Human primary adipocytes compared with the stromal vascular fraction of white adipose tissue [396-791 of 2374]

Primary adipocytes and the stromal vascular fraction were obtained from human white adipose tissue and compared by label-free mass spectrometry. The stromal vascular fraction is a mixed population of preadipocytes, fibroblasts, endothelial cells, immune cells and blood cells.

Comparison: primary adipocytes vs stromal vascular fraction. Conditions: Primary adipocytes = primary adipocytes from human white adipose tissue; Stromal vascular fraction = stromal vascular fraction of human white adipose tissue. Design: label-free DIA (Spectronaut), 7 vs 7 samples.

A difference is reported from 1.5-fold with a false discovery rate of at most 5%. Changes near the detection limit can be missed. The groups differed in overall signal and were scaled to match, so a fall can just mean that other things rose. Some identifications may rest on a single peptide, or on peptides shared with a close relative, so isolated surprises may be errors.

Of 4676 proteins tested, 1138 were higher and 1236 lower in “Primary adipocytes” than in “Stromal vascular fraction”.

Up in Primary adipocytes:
PRKACA: 3.9-fold; MAP3K20: 3.9-fold; EPHX2: 3.9-fold; ABCD2: 3.9-fold; LRRC14: 3.9-fold; PYGB: 3.9-fold; SORT1: 3.9-fold; CTIF: 3.9-fold.
SYNPO: 3.9-fold; MTHFR: 3.9-fold; MTCH2: 3.9-fold; ACOT1: 3.9-fold; PECR: 3.8-fold; ACADL: 3.8-fold; ACSS3: 3.8-fold; GPT2: 3.8-fold.
HINT3: 3.8-fold; AK4: 3.8-fold; CPS1: 3.8-fold; CES2: 3.8-fold; TUBB6: 3.8-fold; EIF4EBP1: 3.8-fold; GLYAT: 3.8-fold; PALM: 3.7-fold.
BCL2L13: 3.7-fold; NDUFB5: 3.7-fold; ATP6V1F: 3.7-fold; HCAR3: 3.7-fold; MICU3: 3.7-fold; GLUL: 3.7-fold; OXLD1: 3.7-fold; NAP1L1: 3.7-fold.
TMEM164: 3.7-fold; SCLY: 3.6-fold; SCD: 3.6-fold; IFIT3: 3.6-fold; TBC1D10A: 3.6-fold; SEMA7A: 3.6-fold; IER3IP1: 3.6-fold; ECHS1: 3.6-fold.
PGM3: 3.6-fold; DPYD: 3.6-fold; SEC22B: 3.6-fold; CS: 3.6-fold; RRAS: 3.6-fold; TOM1L2: 3.6-fold; SYVN1: 3.6-fold; BCAP31: 3.6-fold.
MAL2: 3.6-fold; PGD: 3.6-fold; PCYT2: 3.5-fold; FAIM: 3.5-fold; PRKG1: 3.5-fold; AAMDC: 3.5-fold; SURF4: 3.5-fold; GFPT1: 3.5-fold.
NLRX1: 3.5-fold; BAG3: 3.5-fold; DOCK10: 3.4-fold; MSTO1: 3.4-fold; MTIF2: 3.4-fold; FERMT2: 3.4-fold; REEP6: 3.4-fold; PDHX: 3.4-fold.
SGCE: 3.4-fold; PNMA8B: 3.4-fold; NOTCH3: 3.4-fold; PPA1: 3.4-fold; COBLL1: 3.4-fold; PLXNB1: 3.4-fold; MAOA: 3.4-fold; CAVIN2: 3.3-fold.
AP4S1: 3.3-fold; SLC25A10: 3.3-fold; ECHDC3: 3.3-fold; LAMA3: 3.3-fold; PEX14: 3.3-fold; GPAM: 3.3-fold; BSDC1: 3.3-fold; FAM114A1: 3.3-fold.
ETFA: 3.3-fold; PRDX6: 3.3-fold; RILPL1: 3.3-fold; TMUB1: 3.3-fold; DIDO1: 3.3-fold; DMD: 3.3-fold; BOK: 3.3-fold; LIMS1: 3.3-fold.
RAB2A: 3.3-fold; APBB1IP: 3.3-fold; NIT2: 3.3-fold; CD248: 3.3-fold; ESYT1: 3.2-fold; MRPS31: 3.2-fold; HSPB2: 3.2-fold; ALDH9A1: 3.2-fold.
IGSF8: 3.2-fold; MAP7D1: 3.2-fold; COX15: 3.2-fold; UBE3B: 3.2-fold; ALDOA: 3.2-fold; TMEM263: 3.2-fold; MARCHF5: 3.2-fold; SIGLEC1: 3.2-fold.
HSPA2: 3.2-fold; TGFBR1: 3.2-fold; LPGAT1: 3.2-fold; LSS: 3.2-fold; PDE3B: 3.2-fold; RALA: 3.2-fold; STUB1: 3.2-fold; NRBF2: 3.1-fold.
DDT: 3.1-fold; C12orf57: 3.1-fold; ZAP70: 3.1-fold; MT-ND1: 3.1-fold; ATG101: 3.1-fold; TOLLIP: 3.1-fold; PRXL2A: 3.1-fold; CMTM4: 3.1-fold.
COPS7B: 3.1-fold; PPP3CB: 3.1-fold; SLC1A3: 3.1-fold; HEPACAM: 3.1-fold; POR: 3.1-fold; CFL2: 3.1-fold; CLUH: 3.1-fold; MYO1C: 3.1-fold.
EEF1A2: 3.1-fold; OXCT1: 3.1-fold; WIPF2: 3.1-fold; RAB9A: 3-fold; CRYBG1: 3-fold; PLCD1: 3-fold; LDHA: 3-fold; PLA2G4A: 3-fold.
GPX1: 3-fold; PTP4A2: 3-fold; ABHD15: 3-fold; GSTM1: 3-fold; TECR: 3-fold; NFU1: 3-fold; DAG1: 3-fold; INF2: 3-fold.
NDUFS6: 3-fold; VLDLR: 3-fold; AKAP1: 3-fold; NME2P1: 3-fold; SLC25A1: 3-fold; PFKFB1: 2.9-fold; MRPL24: 2.9-fold; RPAP1: 2.9-fold.
LGALS1: 2.9-fold; COPRS: 2.9-fold; SOS1: 2.9-fold; HSPG2: 2.9-fold; TMEM11: 2.9-fold; GIPC1: 2.9-fold; ADK: 2.9-fold; TOM1: 2.9-fold.
LSM7: 2.9-fold; DMGDH: 2.9-fold; ADCY6: 2.9-fold; PTPN11: 2.9-fold; CFAP20: 2.9-fold; HNMT: 2.9-fold; NEK7: 2.9-fold; FBXO17: 2.9-fold.
EHD3: 2.9-fold; HIBADH: 2.9-fold; TTC9C: 2.9-fold; FADS3: 2.9-fold; ANXA5: 2.9-fold; PTGR1: 2.9-fold; RPS21: 2.9-fold; SCRN3: 2.9-fold.
SUCLG1: 2.9-fold; BOLA1: 2.9-fold; TTC7B: 2.8-fold; CISD1: 2.8-fold; PRORP: 2.8-fold; AQP7: 2.8-fold; RAB18: 2.8-fold; FTH1: 2.8-fold.
ALDH4A1: 2.8-fold; TM7SF2: 2.8-fold; TKT: 2.8-fold; SLC33A1: 2.8-fold; SBDS: 2.8-fold; XPNPEP3: 2.8-fold; ITGA7: 2.8-fold; HADHB: 2.8-fold.
SLC22A3: 2.8-fold; ME3: 2.8-fold; BPNT2: 2.8-fold; ATP5F1B: 2.8-fold; NUDT14: 2.8-fold; ACAA1: 2.8-fold.

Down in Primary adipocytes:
FAM50A: 5.9-fold; TRIM47: 5.8-fold; NUP85: 5.8-fold; HNRNPF: 5.8-fold; TIMP3: 5.8-fold; ARPC1B: 5.8-fold; LIPA: 5.7-fold; APOM: 5.7-fold; MYH11: 5.7-fold; HBB: 5.7-fold; BANF1: 5.7-fold; UNC13D: 5.7-fold; NCOA5: 5.6-fold; PSMB9: 5.6-fold; FABP3: 5.6-fold; ARFIP2: 5.6-fold; ZYX: 5.6-fold; UBTF: 5.5-fold; SRGAP2: 5.5-fold; PYCARD: 5.5-fold; PDGFRB: 5.5-fold; DPYSL2: 5.4-fold; LEMD3: 5.4-fold; PIP4K2B: 5.4-fold; APOH: 5.4-fold; PPT1: 5.4-fold; SAP18: 5.4-fold; BCL2L2: 5.4-fold; KANK3: 5.4-fold.
ABCA6: 5.3-fold; TCIRG1: 5.3-fold; STEAP4: 5.3-fold; MTA2: 5.2-fold; VRK1: 5.2-fold; BRK1: 5.2-fold; TGFBI: 5.2-fold; VWF: 5.2-fold; AP2S1: 5.2-fold; COL6A3: 5.1-fold; APOC3: 5.1-fold; PSMB10: 5.1-fold; GAR1: 5.1-fold; BLM: 5.1-fold; NOLC1: 5.1-fold; DAB2: 5.1-fold; LUM: 5-fold; ABRACL: 5-fold; GSN: 5-fold; CREB1: 5-fold; DEK: 5-fold; PTPN9: 4.9-fold; NASP: 4.9-fold; BRIX1: 4.9-fold; SERPINF1: 4.9-fold; ANP32A: 4.9-fold; EML1: 4.9-fold; MRC2: 4.9-fold; PTMS: 4.9-fold.
SRP9: 4.9-fold; C3: 4.8-fold; HLA-A: 4.8-fold; EIF4A3: 4.8-fold; FGB: 4.8-fold; RNMT: 4.8-fold; HSD17B11: 4.7-fold; CBFB: 4.7-fold; TAP1: 4.7-fold; BTNL9: 4.7-fold; ARGLU1: 4.7-fold; SUN1: 4.7-fold; CCAR2: 4.7-fold; CTNNB1: 4.7-fold; PGM2: 4.7-fold; DPP4: 4.7-fold; MAGOH/MAGOHB: 4.6-fold; CLEC14A: 4.6-fold; ARG1: 4.6-fold; EPB41: 4.6-fold; PNP: 4.6-fold; WASF2: 4.6-fold; MAN2B1: 4.6-fold; GUSB: 4.5-fold; MPP1: 4.5-fold; ARAP1: 4.5-fold; PTGS1: 4.5-fold; CDH5: 4.5-fold; SUPT16H: 4.5-fold.
DNAJC8: 4.5-fold; TAGLN2: 4.5-fold; MYH9: 4.5-fold; FUBP1: 4.5-fold; PRELP: 4.4-fold; U2AF1: 4.4-fold; PUF60: 4.4-fold; PDLIM2: 4.4-fold; NAT10: 4.4-fold; ABCC3: 4.4-fold; PGM5: 4.4-fold; B2M: 4.4-fold; NPC2: 4.4-fold; CTSC: 4.4-fold; COL6A1: 4.4-fold; TCERG1: 4.3-fold; SLC9A1: 4.3-fold; PRPF19: 4.3-fold; BBOX1: 4.3-fold; COL6A2: 4.3-fold; PCYOX1L: 4.3-fold; TMX4: 4.3-fold; BUB3: 4.3-fold; POSTN: 4.3-fold; RFC5: 4.2-fold; GGH: 4.2-fold; GOT2: 4.2-fold; MASP1: 4.2-fold; taurus) similar to afamin (REFSEQ:XP_585019): 4.2-fold.
HMGN4: 4.2-fold; GTF2F2: 4.2-fold; SMC1A: 4.2-fold; DDX18: 4.2-fold; SIPA1: 4.2-fold; NOP58: 4.2-fold; CRIP2: 4.2-fold; SLC35F6: 4.2-fold; TOR1AIP1: 4.2-fold; ITGA5: 4.1-fold; PRPF40A: 4.1-fold; MCM3: 4.1-fold; HPCAL1: 4.1-fold; PSIP1: 4.1-fold; ANXA4: 4.1-fold; CD300LG: 4.1-fold; BIN2: 4.1-fold; TM9SF2: 4.1-fold; WDR5: 4-fold; HTRA1: 4-fold; TPM2: 4-fold; FBL: 4-fold; NUDCD1: 4-fold; FAS: 4-fold; NUMA1: 4-fold; ACIN1: 4-fold; NIBAN2: 4-fold; SUN2: 4-fold; SWAP70: 3.9-fold.
TRA2B: 3.9-fold; CNPY3: 3.9-fold; PSPC1: 3.9-fold; FHL2: 3.9-fold; PPFIBP1: 3.9-fold; APOD: 3.9-fold; PNN: 3.9-fold; PIP4K2A: 3.9-fold; SUMO3: 3.9-fold; NCK2: 3.9-fold; SART3: 3.9-fold; CPSF6: 3.9-fold; UBE2I: 3.9-fold; RTN2: 3.9-fold; LEMD2: 3.9-fold; NUP50: 3.9-fold; TRIM28: 3.9-fold; GBA1: 3.8-fold; SRXN1: 3.8-fold; SRSF3: 3.8-fold; ZNF207: 3.8-fold; SUPT5H: 3.8-fold; DMTN: 3.8-fold; STAG1: 3.8-fold; DNAJC10: 3.8-fold; GABPA: 3.8-fold; TERF2IP: 3.8-fold; NUF2: 3.8-fold; LMNA: 3.8-fold.
SEPTIN9: 3.8-fold; IK: 3.8-fold; PARP1: 3.8-fold; PLEK: 3.8-fold; RASIP1: 3.7-fold; HMGB2: 3.7-fold; FAM3C: 3.7-fold; NR3C1: 3.7-fold; SMARCC2: 3.7-fold; CTSZ: 3.7-fold; PXN: 3.7-fold; ARHGEF11: 3.7-fold; RNF213: 3.7-fold; HNRNPA1: 3.7-fold; AKR1B1: 3.7-fold; PDP1: 3.7-fold; CALD1: 3.7-fold; PPM1F: 3.7-fold; SIRPA: 3.7-fold; TM9SF4: 3.7-fold; U2SURP: 3.7-fold; ANKRD28: 3.7-fold; HECTD4: 3.7-fold; HCFC1: 3.7-fold.